**GFOD1 – Glucose-fructose oxidoreductase domain-containing protein 1, Homo sapiens**

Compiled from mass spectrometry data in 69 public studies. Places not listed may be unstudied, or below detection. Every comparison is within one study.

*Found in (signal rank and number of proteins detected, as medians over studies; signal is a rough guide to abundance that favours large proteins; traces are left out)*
- germinal vesicle oocytes; #1800 of 6000 (1 study)
- middle temporal gyrus; #1400 of 3200 (1 study)
- sensorimotor cortex; #1400 of 3200 (1 study)
- white matter; #2300 of 6900 (1 study)
- substantia nigra; #2000 of 5000 (2 studies, 1200 to 2800)
- Purkinje cells; #1800 of 3400 (1 study)
- 2-cell embryo; #2500 of 6100 (1 study)
- prefrontal cortex; #3000 of 8500 (1 study)
- temporal cortex; #2300 of 4800 (2 studies, 1800 to 2800)
- iPSC-derived dopaminergic neurons; #3200 of 8800 (1 study)
- KCNR cells; #3300 of 8700 (1 study)
- EGI-1 cells; #2700 of 5800 (1 study)
- dentate gyrus; #2600 of 4900 (1 study)
- blood neutrophils; #2500 of 4000 (1 study)
- skin organoid epidermis; #3300 of 7100 (1 study)
- thoracic aorta; #3300 of 6800 (1 study)
- neutrophils; #2900 of 5000 (1 study)
- head and neck squamous cell carcinoma tumor; #3900 of 9200 (1 study)
- cerebellum; #2600 of 3800 (2 studies)
- iPSC-derived neurons; #3600 of 7500 (2 studies, 3000 to 4200)
- temporal lobe; #2600 of 3800 (1 study)
- blastocyst; #3200 of 5800 (1 study)
- brain; #2900 of 4700 (3 studies, 2600 to 4100)
- cortical organoids; #3500 of 6100 (1 study)
- perirhinal cortex; #3200 of 4900 (1 study)
- left ventricle; #3900 of 6700 (2 studies, 3600 to 4100)
- telencephalic organoids; #3700 of 5900 (1 study)
- cerebral cortex; #3800 of 6100 (2 studies, 3000 to 4600)
- medulloblastoma; #4500 of 8200 (1 study)
- Mast97 cells; #4700 of 8700 (1 study)
- medulloblastoma tumor; #4600 of 8300 (1 study)
- articular chondrocytes; #4300 of 7200 (1 study)
- endothelial colony forming cells; #4700 of 8300 (1 study)
- colon goblet cells; #4300 of 6800 (1 study)
- LP-1 cells; #4900 of 8100 (1 study)
- HaCaT cells (Homo sapiens with Human alphaherpesvirus 1); #4400 of 6600 (1 study)
- HaCaT cells; #4400 of 6600 (1 study)
- transplanted colon organoids; #4500 of 6700 (1 study)
- organotypic epidermis; #4500 of 6700 (1 study)
- iPSC-derived cardiomyocytes; #4500 of 6500 (1 study)
- umbilical vein endothelial cells; #4500 of 6500 (1 study)
- iPSC-derived endothelial cells; #4700 of 6700 (1 study)
- MAST109 cells; #5300 of 8700 (1 study)
- breast; #4900 of 7300 (1 study)
- HMy2.C1R cells; #5100 of 7700 (1 study)
- MCF7 cells; #5500 of 8900 (1 study)
- placenta barrier model; #4900 of 7000 (1 study)
- Flp-In T-REx 293 cells; #5300 of 8300 (1 study)
- NALM-6 cells; #5400 of 8100 (1 study)
- HUVEC; #5500 of 8500 (1 study)
- kidney endothelial cells; #5500 of 8500 (1 study)
- lentoid bodies; #5600 of 8700 (1 study)
- A549 cells (Homo sapiens with Influenza A virus); #5700 of 8600 (1 study)
- MDA-MB-468 cells; #6500 of 11000 (1 study)
- lung endothelial cells; #5900 of 8500 (1 study)
- aortic endothelial cells; #5900 of 8600 (1 study)
- HEK293 cells; #6500 of 9800 (2 studies, 5500 to 7600)
- colorectal tumor; #6600 of 10000 (1 study)

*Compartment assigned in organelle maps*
- cytosol, including cytoskeleton (UniProt gives secreted); HCC827 cells, NCI-H322 cells, U251 cells
- plasma membrane; iNeurons

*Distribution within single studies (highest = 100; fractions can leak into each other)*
- HCC70 cells 100, HCC1937 cells 91, HCC1954 cells 83, HCC1187 cells 81, down to SK-BR-3 cells 41
- BT-20 cells 100, HCC38 cells 63, HCC1143 cells 55, SUM149PT cells 52, down to CAL-51 cells 28
- TALL-104 cells 100, CCRF-SB cells 68, TMD5 cells 61, COG-LL-356h cells 61, down to SEM cells 20

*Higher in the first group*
- alpha variant SARS-CoV-2 (7 days) vs not infected — human Calu-3 lung adenocarcinoma cells — 1.3× (n=3)
- cortical organoids (IDMA medium) vs undifferentiated iPSCs — 10-week cortical organoids differentiated from human induced pluripotent stem cells vs human induced pluripotent stem cells (UCLiOO017-A-1 line) — quantified only in IDMA organoid (n=3)
- cortical organoids (BrainPhys medium) vs undifferentiated iPSCs — 10-week cortical organoids differentiated from human induced pluripotent stem cells vs human induced pluripotent stem cells (UCLiOO017-A-1 line) — quantified only in BrainPhys organoid (n=3)
- Ngn2-induced neurons (18 days) vs hiPSCs — human hiPSC-derived Ngn2-induced neurons vs human hiPSCs — 16× (n=2)
- 9 days of differentiation vs undifferentiated iPSCs — human iPSC-derived NGN2-induced glial-free excitatory neurons (igNeurons) differentiated from iPSCs — quantified only in Day 9 (n=3)
- day 15 vs day 9 of differentiation — human iPSC-derived NGN2-induced glial-free excitatory neurons (igNeurons) differentiated from iPSCs — 2.3× (n=3)
- day 40 neurons vs undifferentiated iPSCs — human iPSC-derived NGN2-induced glial-free excitatory neurons (igNeurons) differentiated from iPSCs — quantified only in Day 40 (n=3)
- passage 0 vs day 17 of differentiation — human induced pluripotent stem cells differentiated into keratinocytes in culture — 3.3× (n=5)
- day 7 of neuronal differentiation vs undifferentiated iPSCs — human KOLF2.1J iPSCs differentiated into neurons in culture — 4.6× (n=5)
- day 10 of neuronal differentiation vs undifferentiated iPSCs — human KOLF2.1J iPSCs differentiated into neurons in culture — 7.4× (n=5)
- day 14 of neuronal differentiation vs undifferentiated iPSCs — human KOLF2.1J iPSCs differentiated into neurons in culture — 12× (n=5)
- day 21 of neuronal differentiation vs undifferentiated iPSCs — human KOLF2.1J iPSCs differentiated into neurons in culture — 16× (n=5)
- day 28 of neuronal differentiation vs undifferentiated iPSCs — human KOLF2.1J iPSCs differentiated into neurons in culture — 20× (n=5)
- erdafitinib-resistant vs parental — human JMSU1 bladder cancer cells — 2.1× (n=3)
- rosiglitazone vs DMSO (8 days) — in vitro differentiated human SGBS adipocytes — 1.5× (n=3)
- 10 µM TCBPS vs DMSO (8 days) — in vitro differentiated human SGBS adipocytes — 1.5× (n=4)
- day 60 vs day 40 — intact dorsal forebrain-enriched telencephalic organoids grown from human H9 embryonic stem cells — 1.5× (n=3)
- day 90 vs day 60 — intact dorsal forebrain-enriched telencephalic organoids grown from human H9 embryonic stem cells — 1.5× (n=3)
- MVA infection (4 h) vs mock-infected (4 h) — PMA-differentiated human THP-1 macrophages — 2.8× (n=2)
- MVA infection (12 h) vs mock-infected (12 h) — PMA-differentiated human THP-1 macrophages — 5.5× (n=2)
- MVA infection with cytosine arabinoside (12 h) vs mock-infected (12 h) — PMA-differentiated human THP-1 macrophages — 3.1× (n=2)
- heat-inactivated MVA (12 h) vs mock-infected (12 h) — PMA-differentiated human THP-1 macrophages — 1.5× (n=2)

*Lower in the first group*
- c9+FTLD-TDP vs healthy control — brain tissue from human donors — 1.7× (n=10)
- triple-negative breast tumor vs matched adjacent non-tumor tissue — surgically resected breast tissue from patients with triple-negative breast cancer — 1.8× (n=9)
- MARCHF6 knockout vs non-targeting control — human HEK293T cells — 1.4× (n=3)
- day 4 vs day 0 of neuronal differentiation — H9 human embryonic stem cells differentiating into induced neurons by NGN2 induction — 1.3× (n=2)
- day 6 vs day 0 of neuronal differentiation — H9 human embryonic stem cells differentiating into induced neurons by NGN2 induction — 1.6× (n=2)
- day 8 vs day 0 of neuronal differentiation — H9 human embryonic stem cells differentiating into induced neurons by NGN2 induction — 1.8× (n=2)
- day 10 vs day 0 of neuronal differentiation — H9 human embryonic stem cells differentiating into induced neurons by NGN2 induction — 1.7× (n=2)
- day 12 vs day 0 of neuronal differentiation — H9 human embryonic stem cells differentiating into induced neurons by NGN2 induction — 1.5× (n=2)
- 10 µM TBBPA vs DMSO (8 days) — in vitro differentiated human SGBS adipocytes — 1.8× (n=4)
- TBXT-inhibiting DARPin D4 vs control DARPin E3_5, both with non-targeting sgRNA — human UM-Chor1 chordoma cells expressing Cas9 — 1.8× (n=3)
- TBXT-inhibiting DARPin D4 vs control DARPin E3_5, both with IGFBP3 knockout — human UM-Chor1 chordoma cells expressing Cas9 — 1.8× (n=3)

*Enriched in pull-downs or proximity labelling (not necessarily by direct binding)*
- miniTurbo-CSNK1G1 (30 min biotin) vs miniTurbo-V5 alone (60 min biotin) — streptavidin pull-downs from human HEK293T cells — quantified only in CK1γ1 bait (n=3)
- miniTurbo-CSNK1G3 (30 min biotin) vs miniTurbo-V5 alone (60 min biotin) — streptavidin pull-downs from human HEK293T cells — quantified only in CK1γ3 bait (n=3)
- anti-AAK1 IP from wild-type vs AAK1 knockout cells — anti-AAK1 immunoprecipitates from human hTERT RPE1 cells — quantified only in wild-type IP (n=4)